Title: Prevotella bryantii B14 proteome after 48 h growth with or without 20 µM monensin [1-239 of 478]

The rumen bacterium Prevotella bryantii B14 was grown anaerobically in batch culture with 20 µM monensin or without it, and whole-cell proteins were compared after 48 h. Monensin is an ionophore that exchanges monovalent cations such as Na+ and H+ across membranes, disturbing ion gradients. It is fed to cattle to alter rumen fermentation, and this species is comparatively tolerant of it.

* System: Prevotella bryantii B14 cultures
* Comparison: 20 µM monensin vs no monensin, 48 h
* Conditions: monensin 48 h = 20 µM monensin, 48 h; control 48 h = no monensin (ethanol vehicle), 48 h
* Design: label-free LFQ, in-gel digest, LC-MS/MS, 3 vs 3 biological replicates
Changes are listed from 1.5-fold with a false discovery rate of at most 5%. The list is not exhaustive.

Of 814 proteins tested, 248 were higher and 230 lower in “monensin 48 h” than in “control 48 h”.

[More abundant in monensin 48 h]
gene name	protein id	protein	fold	consistent replicates
susB	D8DXY7	Alpha-glucosidase	260x	3/3
recQ	D8DZV7	DNA helicase RecQ	37x	3/3
engA	D8DVI8	GTPase Der	24x	3/3
tsaD	D8DXX2	tRNA N6-adenosine threonylcarbamoyltransferase	21x	3/3
PBR_1023	D8DVZ1	Uncharacterized protein	20x	3/3
nadB	D8DYD3	L-aspartate oxidase	19x	3/3
ribBA	D8E010	Riboflavin biosynthesis protein RibBA	18x	3/3
prfB	D8DU80	Peptide chain release factor 2	16x	3/3
rnr	D8DY34	Ribonuclease R	16x	3/3
obg	D8E028	GTPase Obg	15x	3/3
rnfC	D8DXV6	Ion-translocating oxidoreductase complex subunit C	13x	3/3
spoT	D8DT55	Guanosine-3,5-bis(Diphosphate) 3-pyrophosphohydrolase	11x	3/3
prfC	D8DZL4	Peptide chain release factor 3	11x	3/3
PBR_2482	D8DZC2	UDP-N-acetylglucosamine 2-epimerase	11x	3/3
PBR_2579	D8DYT4	Aspartate aminotransferase	11x	3/3
PBR_1274	D8DTM3	Putative histidinol-phosphate aminotransferase	10x	3/3
glmS	D8DSY2	Glutamine--fructose-6-phosphate aminotransferase [isomerizing]	10x	3/3
bioF	D8DY50	8-amino-7-oxononanoate synthase	10x	3/3
dnaQ	D8DYV5	Exonuclease	10x	3/3
PBR_1895	D8DUY9	Porphyromonas-type peptidyl-arginine deiminase superfamily	9.8x	3/3
PBR_1703	D8DV87	Flavodoxin-like fold domain-containing protein	9.6x	3/3
PBR_1930	D8DWA2	RelA/SpoT family protein	9.4x	3/3
PBR_2189	D8DWW1	Uncharacterized protein	9.1x	3/3
mrp	D8DVJ7	Iron-sulfur cluster carrier protein	8.8x	3/3
soj	D8DT59	SpoOJ regulator protein	8.7x	3/3
A0A1H9EJX9	A0A1H9EJX9		8.5x	3/3
idsA	D8DVM1	Polyprenyl synthetase	8x	3/3
PBR_1663	D8DVQ5	Alanine racemase	8x	3/3
cinA	D8DXX1	Competence/damage-inducible protein CinA domain protein	7.9x	3/3
PBR_2364	D8DU89	Hemolysin	7.9x	3/3
era	D8DVI9	GTPase Era	7.3x	3/3
PBR_1016	D8DV80	Xylulokinase	7.3x	3/3
PBR_1818	D8DUR7	Putative oxaloacetate decarboxylase	7.2x	3/3
mreB	D8DZZ5	Cell shape-determining protein MreB	7.2x	3/3
murE	D8DU95	UDP-N-acetylmuramoyl-L-alanyl-D-glutamate--2,6-diaminopimelate ligase	7.2x	3/3
trmB	D8DVJ9	tRNA (guanine-N(7)-)-methyltransferase	7.1x	3/3
PBR_1937	D8DWA9	starch synthase	6.9x	3/3
PBR_1993	D8DWG0	Uncharacterized protein	6.4x	3/3
PBR_2491	D8DZD1	chorismate mutase	6.4x	3/3
nadC	D8DWK6	Probable nicotinate-nucleotide pyrophosphorylase [carboxylating]	6.1x	3/3
A0A1H8YR68	A0A1H8YR68		6x	3/3
PBR_2859	D8DTA6	Transcriptional regulator, LacI family	6x	3/3
secA	D8DT73	Protein translocase subunit SecA	5.9x	3/3
clpP	D8DZV8	ATP-dependent Clp protease proteolytic subunit	5.6x	3/3
ppdK	D8DWY7	Pyruvate, phosphate dikinase	5.6x	3/3
PBR_2573	D8DYS8	Cyclic nucleotide-binding domain protein	5.5x	3/3
PBR_2419	D8DUM0	Chain length determinant protein family	5.4x	3/3
ftsA	D8DUA2	Cell division protein FtsA	5.4x	3/3
prfA	D8DWU9	Peptide chain release factor 1	5.4x	3/3
ftsY	D8DXW7	Signal recognition particle receptor FtsY	5.3x	3/3
PBR_0038	D8DXK5	Fructokinase	5.2x	3/3
dapL	D8DTI0	LL-diaminopimelate aminotransferase	5.2x	3/3
dxr	D8DTH1	1-deoxy-D-xylulose 5-phosphate reductoisomerase	5.1x	3/3
typA_1	D8DVQ9	50S ribosomal subunit assembly factor BipA	5x	3/3
asnA	D8DUS8	Aspartate--ammonia ligase	4.8x	3/3
topA	D8DXI7	DNA topoisomerase 1	4.8x	3/3
purH_1	D8DZZ6	Phosphoribosylaminoimidazolecarboxamide formyltransferase/IMP cyclohydrolase	4.8x	3/3
murC	D8DUA0	UDP-N-acetylmuramate--L-alanine ligase	4.8x	3/3
proS	D8DWB5	Proline--tRNA ligase	4.8x	3/3
PBR_0978	D8DXD0	pyridoxal kinase	4.7x	3/3
metG	D8DXF8	Methionine--tRNA ligase	4.6x	3/3
PBR_1550	D8DTW5	Histidine kinase	4.6x	3/3
ychF	D8DXN6	Ribosome-binding ATPase YchF	4.5x	3/3
rluB	D8DZW4	Pseudouridine synthase B, ribosomal large subunit	4.4x	3/3
alaS	D8DT48	Alanine--tRNA ligase	4.3x	3/3
PBR_1417	D8DVY0	Uncharacterized protein	4.3x	3/3
dbpA	D8DWG3	ATP-dependent RNA helicase	4.3x	3/3
PBR_2576	D8DYT1	Putative long-chain-fatty-acid--CoA ligase	4.2x	3/3
asd	D8DZH7	Aspartate-semialdehyde dehydrogenase	4.1x	3/3
PBR_2330	D8DU59	Phospholipid/glycerol acyltransferase domain-containing protein	4.1x	3/3
fmt	D8DZM1	Methionyl-tRNA formyltransferase	4.1x	3/3
PBR_2850	D8DT97	Putative RNA methylase	4.1x	3/3
PBR_1318	D8DWR2	Altronate hydrolase (Altronic acid hydratase)	4x	3/3
glyS	D8DZA3	Glycine--tRNA ligase	4x	3/3
ppiA	D8DYX5	Peptidyl-prolyl cis-trans isomerase	3.9x	3/3
pgm	D8DT87	Phosphomannomutase	3.9x	3/3
fadD	D8DU81	AMP-binding family protein	3.9x	3/3
PBR_1649	D8DVP1	Vitamin B12-dependent ribonucleotide reductase	3.9x	3/3
PBR_0086	D8DXQ3	GH3 auxin-responsive promoter superfamily	3.8x	3/3
msbA	D8DZU9	ABC transporter, ATP-binding protein, MsbA family	3.8x	3/3
thrS	D8DUN8	Threonine--tRNA ligase	3.8x	3/3
gmk	D8DTG5	Guanylate kinase	3.7x	3/3
PBR_0511	D8DT17	Uncharacterized protein	3.7x	3/3
PBR_1807	D8DUQ6	NusB family protein	3.7x	3/3
leuB	D8DZ03	3-isopropylmalate dehydrogenase	3.7x	3/3
glyA	D8DWU2	Serine hydroxymethyltransferase	3.7x	3/3
panC	D8DWA8	Pantothenate synthetase	3.7x	3/3
PBR_2062	D8DWM8	Uncharacterized protein	3.7x	3/3
PBR_1984	D8DWF2	Phosphoglucomutase/phosphomannomutase family protein	3.6x	3/3
tig	D8DZV9	Trigger factor	3.6x	3/3
dapB	D8DXL1	4-hydroxy-tetrahydrodipicolinate reductase	3.5x	3/3
A0A1H9IU67	A0A1H9IU67		3.5x	3/3
kduI	D8DVQ3	4-deoxy-L-threo-5-hexosulose-uronate ketol-isomerase	3.5x	3/3
PBR_0082	D8DXP9	DUF4254 domain-containing protein	3.5x	3/3
PBR_0602	D8DZJ6	Glycosyltransferase, group 1 family	3.5x	3/3
murI	D8DT42	Glutamate racemase	3.5x	3/3
speA	D8DXI9	Biosynthetic arginine decarboxylase	3.5x	3/3
upp	D8DZS5	Uracil phosphoribosyltransferase	3.4x	3/3
A0A1H9FHL3	A0A1H9FHL3		3.3x	3/3
spo0J	D8DT58	SpoOJ protein	3.3x	3/3
purD	D8DT95	Phosphoribosylamine--glycine ligase	3.3x	3/3
apt	D8DXM9	Adenine phosphoribosyltransferase	3.3x	3/3
rimP	D8DXI1	Ribosome maturation factor RimP	3.2x	3/3
carB	D8DWH5	Carbamoyl-phosphate synthase, large subunit	3.2x	3/3
ilvC	D8DZE6	Ketol-acid reductoisomerase	3.2x	3/3
asnS	D8DZW3	Asparagine--tRNA ligase	3.2x	3/3
recA	D8DYF7	Protein RecA	3.2x	3/3
pnp	D8DXI4	Polyribonucleotide nucleotidyltransferase	3.2x	3/3
ilvB	D8DZE3	Acetolactate synthase	3.2x	3/3
cmk	D8DVM4	Cytidylate kinase	3.2x	3/3
udp	D8DYI9	Uridine phosphorylase	3.1x	3/3
gltX	D8DU35	Glutamate--tRNA ligase	3.1x	3/3
sacC	D8DUL1	Fructan beta-(2,6)-fructosidase	3.1x	3/3
PBR_2092	D8DY56	ATP-dependent RNA helicase, DEAD/DEAH box family	3.1x	3/3
PBR_2039	D8DWK5	Dipeptidase	3x	3/3
tyrS	D8DT32	Tyrosine--tRNA ligase	3x	3/3
PBR_0912	D8DVB2	Amidophosphoribosyltransferase	3x	3/3
fhs	D8DZC5	Formate--tetrahydrofolate ligase	3x	3/3

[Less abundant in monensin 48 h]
gene name	accession	description	fold	consistent replicates
PBR_0448	D8DUG8	Outer membrane protein beta-barrel domain-containing protein	24x	3/3
PBR_2279	D8DYM1	Uncharacterized protein	22x	2/2
PBR_2044	D8DWL0	Putative DnaK suppressor protein	14x	3/3
PBR_0153	D8DXW8	Uncharacterized protein	9.9x	3/3
PBR_1205	D8DZ94	Putative lipoprotein	9.3x	2/2
PBR_2748	D8DZ35	YqeY family protein	9x	3/3
frr	D8DZX2	Ribosome-recycling factor	8.4x	3/3
pdxS	D8DSV8	Pyridoxal 5'-phosphate synthase subunit PdxS	8.4x	3/3
rpmC	D8E053	Large ribosomal subunit protein uL29	8.2x	3/3
PBR_1381	D8DSX9	Putative lipoprotein	7.9x	3/3
PBR_0368	D8DY19	B-1,4-endoglucanase	7.6x	3/3
rpsU	D8DU28	Small ribosomal subunit protein bS21	7.6x	3/3
PBR_1565	D8DU05	TonB-dependent receptor	7.6x	3/3
PBR_2165	D8DWT7	Nucleic acid-binding domain protein	7.4x	3/3
PBR_0862	D8E0N5	Outer membrane protein beta-barrel domain-containing protein	6.3x	2/2
PBR_0691	D8DYF1	Uncharacterized protein	6.3x	3/3
PBR_2390	D8DUB4	Putative membrane protein	6.2x	3/3
PBR_1563	D8DTX7	TonB-dependent receptor	6x	3/3
PBR_0434	D8DUF4	Uncharacterized protein	5.9x	3/3
PBR_1095	D8E006	Putative lipoprotein	5.7x	3/3
gldL	D8DU42	GldL family protein	5.6x	3/3
PBR_0363	D8DY14	TonB-dependent receptor, plug	5.5x	3/3
PBR_1308	D8DWQ2	Outer membrane protein beta-barrel domain-containing protein	5.4x	3/3
PBR_0861	D8E0N4	Putative lipoprotein	5.4x	2/2
PBR_1732	D8DW11	Uncharacterized protein	5.1x	3/3
panB	D8DSU4	3-methyl-2-oxobutanoate hydroxymethyltransferase	5.1x	3/3
PBR_2280	D8DYM2	Putative nuclease	5x	2/2
groS	D8DZI5	Co-chaperonin GroES	5x	3/3
rpsT	D8DUA5	Small ribosomal subunit protein bS20	5x	3/3
PBR_2310	D8DU45	DUF2795 domain-containing protein	4.9x	3/3
PBR_1729	D8DW08	Uncharacterized protein	4.9x	3/3
PBR_2093	D8DY57	Glutamate dehydrogenase	4.9x	3/3
PBR_1636	D8DVM9	Alpha-glucosidase	4.9x	3/3
PBR_2166	D8DWT8	OmpA-related protein	4.8x	3/3
PBR_1856	D8DUV3	Putative lipoprotein	4.8x	2/2
PBR_0366	D8DY17	Putative polygalacturonase	4.8x	3/3
PBR_2891	D8DT29	DNA-binding protein, HU family	4.8x	3/3
panD	D8DWA7	Aspartate 1-decarboxylase	4.7x	3/3
purE	D8DXG5	N5-carboxyaminoimidazole ribonucleotide mutase	4.7x	3/3
PBR_0911	D8DVB1	TonB-dependent receptor, plug	4.7x	3/3
argR	D8DU48	Arginine repressor	4.6x	3/3
PBR_0299	D8E075	Putative outer membrane receptor	4.6x	3/3
PBR_2624	D8DYX9	Uncharacterized protein	4.6x	3/3
trxA	D8DTT2	Thioredoxin	4.5x	3/3
PBR_1268	D8DTL7	3-deoxy-D-manno-octulosonate 8-phosphate phosphatase, YrbI family	4.5x	3/3
PBR_0161	D8DYA8	Uncharacterized protein	4.4x	2/2
PBR_1551	D8DTW6	DNA-binding protein HU	4.4x	3/3
PBR_0730	D8DT51	Uncharacterized protein	4.3x	3/3
rpmD	D8E043	Large ribosomal subunit protein uL30	4.3x	3/3
PBR_1955	D8DWC5	UPF0210 protein PBR_1955	4.2x	3/3
PBR_0102	D8E0Q2	RagB/SusD domain protein	4x	3/3
PBR_0283	D8DV04	TonB-dependent receptor	3.9x	3/3
PBR_0668	D8DZR1	Putative lipoprotein	3.8x	3/3
PBR_0479	D8DZY2	Uncharacterized protein	3.8x	3/3
pepT	D8DUS1	Peptidase T	3.8x	3/3
PBR_0329	D8DXY0	Type IV secretion system putative lipoprotein virB7	3.8x	3/3
PBR_1047	D8DSW6	Putative lipoprotein	3.7x	3/3
PBR_1279	D8DTM8	Putative flavin reductase domain protein	3.6x	3/3
PBR_0667	D8DZR0	Uncharacterized protein	3.6x	3/3
PBR_2272	D8DYL4	TonB-dependent receptor, plug	3.6x	3/3
PBR_0365	D8DY16	Putative lipoprotein	3.6x	3/3
PBR_0282	D8DV03	Uncharacterized protein	3.5x	3/3
PBR_0669	D8DZR2	Thiol oxidoreductase	3.5x	3/3
PBR_0211	D8DV48	Glutaredoxin-related protein	3.4x	3/3
thiJ	D8DTD7	ThiJ/PfpI family protein	3.4x	3/3
PBR_0330	D8DXY1	Outer membrane protein	3.4x	3/3
PBR_1712	D8DV96	Uncharacterized protein	3.4x	3/3
PBR_0808	D8E0I3	Uncharacterized protein	3.4x	3/3
PBR_1315	D8DWQ9	Keto-hydroxyglutarate-aldolase/keto-deoxy-phosphogluconate aldolase	3.4x	3/3
PBR_0147	D8DXW2	Uncharacterized protein	3.3x	3/3
PBR_2786	D8DZ73	Outer membrane protein beta-barrel domain-containing protein	3.3x	3/3
PBR_1255	D8DTK4	Outer membrane protein transport protein (Ompp1/fadl/todx)	3.3x	3/3
PBR_0630	D8DZM3	Putative outer membrane protein	3.1x	3/3
PBR_0387	D8DV15	Putative lipoprotein	3.1x	3/3
rplQ	D8E033	Large ribosomal subunit protein bL17	3.1x	3/3
PBR_0332	D8DXY3	Outer membrane protein	3.1x	3/3
PBR_1494	D8DTR0	Uncharacterized protein	3.1x	3/3
PBR_1365	D8DUP2	Putative lipoprotein	3.1x	3/3
PBR_0437	D8DUF7	Putative membrane protein	3.1x	3/3
PBR_0553	D8DZT8	Glutamine cyclotransferase-related protein	3.1x	3/3
rpsS	D8E057	Small ribosomal subunit protein uS19	3.1x	3/3
PBR_1625	D8DVL9	MotA/TolQ/ExbB proton channel family protein	3.1x	3/3
atpF	D8DW39	ATP synthase subunit b	3x	3/3
glf	D8DUW9	UDP-galactopyranose mutase	3x	3/3
PBR_1916	D8DZ11	Putative tetratricopeptide repeat domain protein	3x	3/3
PBR_1803	D8DUQ2	Outer membrane protein beta-barrel domain-containing protein	3x	3/3
PBR_2871	D8DTB8	Cytidine/deoxycytidylate deaminase family protein	3x	3/3
PBR_0732	D8DT53	Outer membrane protein	3x	3/3
dut	D8DU86	Deoxyuridine 5'-triphosphate nucleotidohydrolase	3x	3/3
PBR_1238	D8DYY9	Putative lipoprotein	3x	3/3
PBR_1964	D8DWD4	Putative lipoprotein	3x	3/3
PBR_0805	D8E0I0	TonB-dependent receptor domain protein	3x	3/3
PBR_1885	D8DUX9	Putative preprotein translocase SecG subunit	2.9x	3/3
PBR_0438	D8DUF8	TonB-dependent siderophore receptor	2.9x	3/3
PBR_0117	D8DXT4	Peptidase family M49	2.8x	3/3
PBR_2302	D8DU37	Outer membrane protein transport protein (Ompp1/fadl/todx)	2.8x	3/3
PBR_2501	D8DZE1	Putative immunoreactive 43 kDa antigen PG32	2.8x	3/3
PBR_0546	D8DZT1	Outer membrane protein beta-barrel domain-containing protein	2.8x	3/3
PBR_1366	D8DUP3	Conserved domain protein	2.8x	3/3
PBR_1745	D8DYC4	Lipolytic enzyme, G-D-S-L family	2.8x	3/3
PBR_2034	D8DWK0	Putative outer membrane efflux protein	2.8x	3/3
PBR_0662	D8DZQ5	Uncharacterized protein	2.8x	3/3
PBR_1942	D8DWB4	Immunogenic 23 kDa lipoprotein PG3	2.8x	3/3
PBR_1323	D8DWR7	Heat shock protein	2.8x	3/3
rpsL	D8E065	Small ribosomal subunit protein uS12	2.7x	3/3
PBR_2602	D8DYV7	Uncharacterized protein	2.7x	3/3
PBR_0146	D8DXW1	Uncharacterized protein	2.7x	3/3
ompH_2	D8DT45	Cationic outer membrane protein OmpH	2.7x	3/3
PBR_1963	D8DWD3	Major outer membrane protein OmpA	2.6x	3/3
A0A1H9JYZ2	A0A1H9JYZ2		2.6x	3/3
PBR_0364	D8DY15	Putative lipoprotein	2.6x	3/3
PBR_2358	D8DU83	Putative peptidase, M23/M37 family	2.6x	3/3
PBR_1847	D8DUU4	Putative lipoprotein	2.6x	3/3
PBR_1293	D8DTP2	Putative lipoprotein	2.6x	3/3
PBR_1214	D8DZA2	Peptidyl-prolyl cis-trans isomerase	2.6x	3/3
PBR_2796	D8DZH2	Putative endoribonuclease L-PSP	2.5x	3/3
PBR_1849	D8DUU6	Uncharacterized protein	2.4x	3/3
PBR_1253	D8DTK2	TonB-linked outer membrane receptor P92	2.4x	3/3

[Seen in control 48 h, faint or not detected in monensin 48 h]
gene or accession	protein id	protein	replicates detected
PBR_1093	D8E004	Putative lipoprotein	3/3
PBR_2389	D8DUB3	Putative lipoprotein	3/3
A0A1H9G8B0	A0A1H9G8B0		3/3

The alpha-glucosidase SusB shows the largest increase, alongside RecQ helicase, the GTPases EngA and Obg, SpoT and RibBA. Outer membrane beta-barrel proteins, TonB-dependent receptors and lipoproteins are lower, as are several ribosomal proteins such as uL29, bS21 and bS20. Treated cultures grow and ferment less, so late time points compare cells in different physiological states.